Title: Tb11.v5.0713, Retrotransposon hot spot protein 6 (RHS6), putative, Trypanosoma brucei

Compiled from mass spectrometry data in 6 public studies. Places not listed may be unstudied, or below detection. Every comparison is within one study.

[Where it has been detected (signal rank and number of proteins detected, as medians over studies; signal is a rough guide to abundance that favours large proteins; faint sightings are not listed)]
- cultured cells  rank 170 of 3700 (4 studies, 110 to 620)
- bloodstream form  rank 280 of 3900 (1 study)

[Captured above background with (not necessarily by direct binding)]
- TbVPS23 pull-down vs untagged control pull-down, in anti-GFP pull-downs from cryomilled Trypanosoma brucei cells: 3.5x (n=2)